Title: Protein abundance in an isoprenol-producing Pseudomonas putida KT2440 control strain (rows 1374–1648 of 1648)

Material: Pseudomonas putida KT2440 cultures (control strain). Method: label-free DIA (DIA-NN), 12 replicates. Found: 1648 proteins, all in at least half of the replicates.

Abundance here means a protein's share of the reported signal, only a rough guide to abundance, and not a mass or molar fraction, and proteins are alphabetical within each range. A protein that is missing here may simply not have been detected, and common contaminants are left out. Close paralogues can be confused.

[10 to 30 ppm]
* aphA Acetylpolyamine aminohydrolase
* arcD
* calB Aldehyde dehydrogenase
* ccmE Cytochrome c-type biogenesis protein CcmE
* cdsA Phosphatidate cytidylyltransferase
* cmoM tRNA 5-carboxymethoxyuridine methyltransferase
* copA
* czrSA Sensor protein
* dctD-I HTH-type transcriptional regulatory protein TyrR
* degS Quality control serine endoprotease DegS
* dinG ATP-dependent DNA helicase DinG
* emrA Multidrug efflux transport system-membrane fusion protein
* fdhE Protein FdhE homolog
* fdx 2Fe-2S ferredoxin
* fliA RNA polymerase sigma factor FliA
* folA Dihydrofolate reductase
* folC Dihydrofolate synthase/folylpolyglutamate synthase
* frmC S-formylglutathione hydrolase
* ftsK DNA translocase FtsK
* fusB Elongation factor G 2
* ggt Glutathione hydrolase proenzyme
* gmhB D-glycero-beta-D-manno-heptose-1,7-bisphosphate 7-phosphatase
* hda Regulator of DnaA that prevents premature reinitiation of DNA replication
* hmgC Maleylacetoacetate isomerase
* hutC Histidine utilization repressor
* iscR DNA-binding transcriptional dual regulator 2Fe-2S cluster IscR
* livF-II High-affinity branched-chain amino acid transport ATP-binding protein
* lolC LolC
* lpd3
* lpxB Lipid-A-disaccharide synthase
* mexT Transcriptional regulator MexT
* miaA tRNA dimethylallyltransferase
* moaC Cyclic pyranopterin monophosphate synthase
* mqo3 Probable malate:quinone oxidoreductase 3
* mscMB Mechanosensing system component YbdG
* murB UDP-N-acetylenolpyruvoylglucosamine reductase
* nasA Nitrate/nitrite transporter
* ndh NADH dehydrogenase
* nhaP NhaP-type Na+/H+ and K+/H+ antiporters
* opdH Tricarboxylate-specific outer membrane porin
* paaX DNA-binding transcriptional repressor PaaX(Phenylacetyl-CoA)
* pedH Quinoprotein alcohol dehydrogenase PedH
* phnW 2-aminoethylphosphonate--pyruvate transaminase
* pntB NAD(P) transhydrogenase subunit beta
* potF-II Putrescine-binding periplasmic protein
* PP_0086 Dodecin flavoprotein
* PP_0141 ABC transporter, ATP-binding protein
* PP_0142 ABC transporter, permease protein
* PP_0215 Response regulator
* PP_0281 Amino acid ABC transporter, permease protein
* PP_0285 Probable Fe(2+)-trafficking protein
* PP_0345 Heptose kinase WapP
* PP_0599 Paraquat-inducible protein B
* PP_0694 Chromosome partitioning protein
* PP_1122 OmpA family protein
* PP_1124 Copper resistance protein D domain-containing protein
* PP_1135 Uncharacterized protein
* PP_1143 3-hydroxyisobutyrate dehydrogenase family protein
* PP_1184 Dienelactone hydrolase family protein
* PP_1191 Dual-specificity RNA pseudouridine synthase RluF
* PP_1201 Bacterial virulence domain-containing protein
* PP_1262 LysR family transcriptional regulator
* PP_1272 Multidrug efflux MFS membrane fusion protein
* PP_1310 Serine aminopeptidase S33 domain-containing protein
* PP_1406 DUF4917 domain-containing protein
* PP_1418 Tricarboxylate transport protein TctC
* PP_1475 CAIB/BAIF family protein
* PP_1494 diguanylate cyclase
* PP_1633 Quorum-sensing-regulated virulence factor
* PP_1648 Uncharacterized protein
* PP_1695 histidine kinase
* PP_1721 Phosphoserine phosphatase
* PP_1792 Glycosyl transferase, group 2 family protein
* PP_1794 DUF4214 domain-containing protein
* PP_1842 Glutamine amidotransferase, class I
* PP_1937 Helicase
* PP_1980 Acyl-CoA thioesterase
* PP_2053 DUF3144 domain-containing protein
* PP_2125 Probable lipid kinase YegS-like
* PP_2140 PasA protein
* PP_2147 Peptidoglycan-binding protein CsiV
* PP_2330 ATP-grasp domain-containing protein
* PP_2332 Retropepsin-like aspartic endopeptidase domain-containing protein
* PP_2424 RNA 2',3'-cyclic phosphodiesterase
* PP_2436 Transcriptional regulator, LysR family
* PP_2472 Transcriptional regulator, MerR family
* PP_2475 Transcriptional regulator, TetR family
* PP_2700 Glutathione-dependent peroxiredoxin
* PP_2942 Response regulator
* PP_2950 Nuclear transport factor 2 family protein
* PP_2968 Nickel/cobalt efflux system
* PP_3106 Uncharacterized protein
* PP_3125 Transcriptional regulator (Cro/CI family)
* PP_3227 Transcriptional regulator, LysR family
* PP_3288 Universal stress protein family
* PP_3406 Acetyltransferase, GNAT family
* PP_3775 Sarcosine oxidase
* PP_3950 Methyl-accepting chemotaxis transducer
* PP_4114 ATP-binding protein
* PP_4197 Transcriptional regulator, GntR family
* PP_4306 S-adenosylmethionine-dependent methyltransferase domain-containing protein
* PP_4460 Transcriptional regulator, LysR family
* PP_4539 Transcriptional regulator, LysR family
* PP_4652 Membrane protein
* PP_4668 Transcriptional regulator, LysR family
* PP_4707 OsmY-related protein
* PP_4775 Glycine zipper family protein
* PP_4856 ferroxidase
* PP_4906 HDOD domain-containing protein
* PP_4932 D-arabinose 1-dehydrogenase
* PP_4942 GNAT family N-acetyltransferase
* PP_4943 Glycosyl transferase
* PP_4959 Diguanylate cyclase
* PP_4961 Lipoprotein
* PP_4969 DUF1090 domain-containing protein
* PP_4988 Chemotaxis protein CheA
* PP_5126 HDOD domain-containing protein
* PP_5174 Efflux membrane fusion protein, RND family
* PP_5202 Cell division protein ZapA
* PP_5305 Epimerase/dehydratase-related protein
* PP_5322 Metal ion transporter
* ptsN Phosphotransferase system enzyme IIA, regulation of potassium transport
* pxpA2 5-oxoprolinase subunit A 2
* quiP Acyl-homoserine lactone acylase QuiP
* rarA Replication-associated recombination protein A
* rbsR DNA-binding transcriptional repressor
* recB RecBCD enzyme subunit RecB
* recQ DNA helicase RecQ
* rlmH Ribosomal RNA large subunit methyltransferase H
* rlmJ Ribosomal RNA large subunit methyltransferase J
* rsmB Ribosomal RNA small subunit methyltransferase B
* ruvA Holliday junction branch migration complex subunit RuvA
* sbcC Nuclease SbcCD subunit C
* sbcD Nuclease SbcCD subunit D
* selA L-seryl-tRNA(Sec) selenium transferase
* trhO tRNA uridine(34) hydroxylase
* truD tRNA pseudouridine synthase D
* ubiJ Ubiquinone biosynthesis accessory factor UbiJ
* ureA Urease subunit gamma
* urtE Urea ABC transporter, ATP-binding protein
* ydiU Protein nucleotidyltransferase YdiU
* yeaE Methylglyoxal reductase

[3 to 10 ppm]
* aacs Acetoacetyl-coenzyme A synthetase
* aat Leucyl/phenylalanyl-tRNA--protein transferase
* aguA Agmatine deiminase
* ampC Beta-lactamase
* bioH Pimeloyl-[acp] methyl ester esterase
* birA Bifunctional ligase/repressor BirA
* cadA-II P-type Cu(+) transporter
* cc Cytochrome c4
* cheR3 Putative methyltransferase Cher3
* colR DNA-binding response regulator
* coq7 3-demethoxyubiquinol 3-hydroxylase
* cpoB Cell division coordinator CpoB
* exbB Biopolymer transport protein ExbB
* fadBA 3-hydroxyacyl-CoA dehydrogenase type-2
* fdxA Ferredoxin 1
* flgF Flagellar basal-body rod protein FlgF
* flgG Flagellar basal-body rod protein FlgG
* galE UDP-glucose 4-epimerase
* glpR DNA-binding transcriptional repressor-GlpR-glycerol-3-phosphate
* glxR Tartronate semialdehyde reductase
* hsdS Type I restriction-modification system, S subunit
* mcpA Methyl-accepting chemotaxis protein McpA
* nadD Probable nicotinate-nucleotide adenylyltransferase
* nicR HTH-type transcriptional repressor NicR
* opdP Glycine-glutamate dipeptide porin
* pduO Corrinoid adenosyltransferase
* potA Spermidine/putrescine import ATP-binding protein PotA
* PP_0019 Uncharacterized protein
* PP_0165 GGDEF domain protein
* PP_0178 Efflux pump
* PP_0335 Glutathione S-transferase family protein
* PP_0357 Glycine cleavage system transcriptional repressor
* PP_0430 Uncharacterized protein
* PP_0580 MaoC domain protein
* PP_0594 Transcriptional regulator, TetR family
* PP_0619 Branched-chain amino acid ABC transporter, periplasmic amino acid-binding protein
* PP_0695 Uncharacterized protein
* PP_0707 Membrane protein
* PP_0820 GCN5-related N-acetyltransferase
* PP_0858 Methionine/glutamine aminotransferase
* PP_0887 histidine kinase
* PP_0891 Lipid/polyisoprenoid-binding YceI-like domain-containing protein
* PP_0938 YhdP central domain-containing protein
* PP_1120 Uncharacterized protein
* PP_1126 Hydrolase
* PP_1146 Lipoprotein
* PP_1218 Acyl-CoA thioesterase
* PP_1398 Flavin reductase like domain-containing protein
* PP_1459 CBS domain protein
* PP_1498 Lipoprotein
* PP_1526 Beta-monoglucosyldiacylglycerol synthase
* PP_1528 Fe-S metabolism associated domain-containing protein
* PP_1737 ABC transporter
* PP_1795 Uncharacterized protein
* PP_1959 Uncharacterized protein
* PP_2032 ATPase
* PP_2130 Soluble lytic transglycosylase
* PP_2333 GntR family transcriptional regulator
* PP_2387 SGNH/GDSL hydrolase family protein
* PP_2568 Ring-cleaving dioxygenase
* PP_2677 Quinoprotein dehydrogenase-associated SoxYZ-like carrier
* PP_2686 Transglutaminase-like superfamily domain protein
* PP_2891 Acetyltransferase, GNAT family
* PP_2906 histidine kinase
* PP_3033 Transcriptional repressor, CI/C2 family
* PP_3067 PIN like domain-containing protein
* PP_3092 Type IV / VI secretion system DotU domain-containing protein
* PP_3212 Rieske 2Fe-2S family protein
* PP_3300 Transcriptional regulator, tetR family
* PP_3441 Uncharacterized protein
* PP_3484 Response regulator receiver protein
* PP_3557 Methyl-accepting chemotaxis transducer
* PP_3669 Transcriptional regulator, LysR family
* PP_3691 DNA helicase-related protein
* PP_3699 Uncharacterized protein
* PP_3757 Chemotaxis protein CheY
* PP_3774 Alginate lyase 2 domain-containing protein
* PP_3923 Phosphoglycerate mutase
* PP_3924 SCP2 domain-containing protein
* PP_4115 Uncharacterized protein
* PP_4249 KANL3/Tex30 alpha/beta hydrolase-like domain-containing protein
* PP_4289 Cytochrome c domain-containing protein
* PP_4331 Chemotaxis protein
* PP_4521 Aerotaxis receptor
* PP_4580 DUF2937 family protein
* PP_4669 OmpA family protein
* PP_4695 histidine kinase
* PP_4761 Hydrolase, haloacid dehalogenase-like family
* PP_4849 DnaK protein
* PP_4916 Esterase
* PP_4938 Glycosyl transferase
* PP_4983 Tryptophan 2-monooxygenase
* PP_5019 Ribosomal RNA small subunit methyltransferase E
* PP_5094 Pyridoxal phosphate homeostasis protein
* PP_5113 Predicted Zn-dependent peptidases
* PP_5134 G domain-containing protein
* PP_5147 Histidinol-phosphatase
* PP_5267 Cytochrome c5
* PP_5330 Major facilitator family transporter
* PP_5345 Acetyltransferase, GNAT family
* pssA CDP-diacylglycerol--serine O-phosphatidyltransferase
* putP Sodium/proline symporter
* queC 7-cyano-7-deazaguanine synthase
* rbsK Ribokinase
* recG ATP-dependent DNA helicase RecG
* rlmN Dual-specificity RNA methyltransferase RlmN
* rnpA Ribonuclease P protein component
* rsmJ Ribosomal RNA small subunit methyltransferase J
* selB Selenocysteyl-tRNA-specific translation elongation factor
* sixA Phosphohistidine phosphatase SixA
* smc Chromosome partition protein Smc
* tatD Mg-dependent cytoplasmic DNase / RNase
* ubiH 2-octaprenyl-6-methoxyphenyl hydroxylase
* uhpA DNA-binding response regulator UhpA
* urtD Urea ABC transporter, ATP-binding protein
* waaG Lipopolysaccharide glucosyltransferase I
* wbpY Glycosyl transferase WbpY
* xenB Xenobiotic reductase B
* yajO 2-carboxybenzaldehyde reductase
* yceG Endolytic murein transglycosylase
* yejF ABC-type dipeptide transporter
* yfhM Alpha-2-macroglobulin
* yhjE Inner membrane metabolite transport protein YhjE
* yrfG Purine nucleotidase

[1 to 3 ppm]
* cadA-III P-type Zn(2+) transporter
* estC Carboxylesterase
* PP_1104 AotO-related protein
* PP_1899 ExbD/TolR family protein
* PP_2673 Pentapeptide repeat family protein
* PP_3629 PhnB-like domain-containing protein
* puuB Gamma-glutamylputrescine oxidase
* recC RecBCD enzyme subunit RecC
* wbpM Polysaccharide biosynthesis protein